Small molecules in conditioned culture medium of human BeWo cells, negative-mode LC-MS

This is the culture medium collected after 24 hours from BeWo choriocarcinoma cells, a placental trophoblast model, that had received only DMSO vehicle. The medium holds its original nutrients and serum components as well as anything the cells took up or released. Samples were analysed by reversed-phase LC-MS in negative ion mode.

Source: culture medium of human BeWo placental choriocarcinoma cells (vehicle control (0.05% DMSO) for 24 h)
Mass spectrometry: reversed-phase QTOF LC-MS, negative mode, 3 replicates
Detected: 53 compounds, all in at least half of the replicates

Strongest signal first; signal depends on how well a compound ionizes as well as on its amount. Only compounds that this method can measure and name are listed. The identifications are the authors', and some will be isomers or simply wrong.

| Compound | Seen in |
| --- | --- |
| Phenylalanine | 3/3 |
| Pantothenic acid | 3/3 |
| Tryptophan | 3/3 |
| Hippuric acid | 3/3 |
| Docosahexaenoic acid | 3/3 |
| Oleic acid | 3/3 |
| Folic acid | 3/3 |
| Stearic acid | 3/3 |
| Palmitic acid | 3/3 |
| 3-Hydroxy-3-methylglutaric acid | 3/3 |
| Arachidonic acid | 3/3 |
| Linoleic acid | 3/3 |
| 4-Pyridoxic acid | 3/3 |
| Palmitoleic acid | 3/3 |
| 2-Hydroxy-3-methylbutyric acid | 3/3 |
| Acetoacetic acid | 3/3 |
| Thymidine | 3/3 |
| Myristic acid | 3/3 |
| 3-(4-Hydroxyphenyl)lactic acid | 3/3 |
| Glycocholic acid | 3/3 |
| Riboflavin | 3/3 |
| Azelaic acid | 3/3 |
| Pimelic acid | 3/3 |
| Glutaric acid | 3/3 |
| Adipic acid | 3/3 |
| Erucic acid | 3/3 |
| Heptadecanoic acid | 3/3 |
| Suberic acid | 3/3 |
| Ethylmalonic acid | 3/3 |
| Benzoic acid | 3/3 |
| Biotin | 3/3 |
| 5-Hydroxyindoleacetic acid | 3/3 |
| Kynurenic acid | 3/3 |
| Glycolithocholic acid | 3/3 |
| 3-Hydroxybenzoic acid | 3/3 |
| Salicylic acid | 3/3 |
| N-Acetyltryptophan | 3/3 |
| Lauric acid | 3/3 |
| Salicyluric acid | 3/3 |
| Glutamine | 3/3 |
| 2-Hydroxybutyric acid | 3/3 |
| Sebacic acid | 3/3 |
| 4-Hydroxybenzoic acid | 3/3 |
| Mandelic acid | 3/3 |
| Lignoceric acid | 3/3 |
| LPE 18:0 | 3/3 |
| Arginine | 3/3 |
| N-Acetylleucine | 3/3 |
| Thyroxine | 3/3 |
| Phytanic acid | 2/3 |
| Lysine | 2/3 |
| Hexacosanoic acid | 3/3 |
| Lumichrome | 3/3 |

Medium constituents dominate the profile: the amino acids phenylalanine and tryptophan, pantothenic acid and folic acid. Hippuric acid, docosahexaenoic and arachidonic acids, and salicylate-related compounds most plausibly come from the serum supplement rather than from the cells.